Shmt – Serine hydroxymethyltransferase in Drosophila melanogaster

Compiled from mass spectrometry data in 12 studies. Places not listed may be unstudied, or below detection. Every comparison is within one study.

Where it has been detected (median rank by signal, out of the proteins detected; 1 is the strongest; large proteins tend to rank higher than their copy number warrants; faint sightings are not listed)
  whole body — no. 260 of 4300 (2 studies, 130 to 380)
  prepupa — no. 360 of 6900 (1 study)
  head — no. 350 of 5300 (3 studies, 310 to 350)
  flight muscle — no. 300 of 2200 (1 study)
  larva — no. 560 of 5100 (2 studies, 240 to 870)
  midgut — no. 440 of 1900 (2 studies, 330 to 550)

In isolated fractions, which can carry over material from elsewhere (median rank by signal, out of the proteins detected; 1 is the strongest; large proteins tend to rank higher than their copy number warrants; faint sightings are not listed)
  L2-4 cells, cytoplasm — no. 140 of 3300 (1 study)
  L2-4 cells, membranes — no. 200 of 3900 (1 study)
  L2-4 cells, soluble nuclear extract — no. 230 of 3800 (1 study)
  L2-4 cells, chromatin — no. 310 of 3400 (1 study)
  brain, mitochondria — no. 320 of 2000 (1 study)

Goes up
  dissected guts of adult male Drosophila melanogaster; P. entomophila infection (16 h) vs uninfected: 1.6× (n=5)

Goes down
  fat body of third instar Drosophila melanogaster larvae; POLγ exonuclease-deficient mtDNA mutator vs tamas wild-type control: 1.5× (n=4)